# RBP1 FK506-binding protein 1 in Candida albicans [P28870]

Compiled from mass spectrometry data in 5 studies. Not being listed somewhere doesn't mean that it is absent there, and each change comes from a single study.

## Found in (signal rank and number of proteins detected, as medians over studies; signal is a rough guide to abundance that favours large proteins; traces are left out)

• cultured cells — rank 240 of 3600 (3 studies, 230 to 290)
• bone marrow-derived macrophages (Mus musculus with Candida albicans) — rank 1200 of 9300 (1 study)

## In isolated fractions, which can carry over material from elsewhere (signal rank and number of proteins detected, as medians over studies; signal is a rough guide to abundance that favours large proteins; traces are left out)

• cultured cells, mitochondria — rank 470 of 2000 (1 study)